# Lipid changes in human Huh7 hepatocellular carcinoma cells after combined romidepsin and cabozantinib

Huh7 liver cancer cells were treated for 24 hours with romidepsin together with cabozantinib and compared with untreated cells by positive-mode reversed-phase LC-MS lipidomics. Romidepsin inhibits class I histone deacetylases, whereas cabozantinib blocks receptor tyrosine kinases such as MET, VEGFR2 and AXL. The combination was studied as a way to turn the growth arrest caused by romidepsin into cell death.

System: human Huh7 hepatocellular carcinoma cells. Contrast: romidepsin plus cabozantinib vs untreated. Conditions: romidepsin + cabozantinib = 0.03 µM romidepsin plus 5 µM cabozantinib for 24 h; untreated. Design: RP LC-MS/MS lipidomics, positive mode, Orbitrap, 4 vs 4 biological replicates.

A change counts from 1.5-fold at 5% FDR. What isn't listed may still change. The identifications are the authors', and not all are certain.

Of 35 compounds tested, 6 were higher and 1 lower in “romidepsin + cabozantinib” than in “untreated”.

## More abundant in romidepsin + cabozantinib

| compound | factor | replicates agreeing |
| --- | --- | --- |
| Hex3Cer 18:1;O2/16:0 | 88x | 4/4 |
| TG 18:1_22:6_22:6 | 8.3x | 4/4 |
| LPC 20:0 | 4.3x | 4/4 |
| LPC 22:3 | 3.4x | 4/4 |
| TG 18:1_17:1_22:6 | 3x | 4/4 |
| LPE 16:0 | 2.3x | 4/4 |

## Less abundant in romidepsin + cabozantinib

| name | factor | replicates agreeing |
| --- | --- | --- |
| HexCer 18:0;O2/22:0 | 2.5x | 4/4 |

Lysophospholipids (LPC 20:0, LPC 22:3, LPE 16:0) and triglycerides containing 22:6 chains increase, as does the trihexosylceramide Hex3Cer 18:1;O2/16:0, which rises from a near-undetectable level. Lysophospholipids are typically produced when phospholipase A2 hydrolyses membrane phospholipids.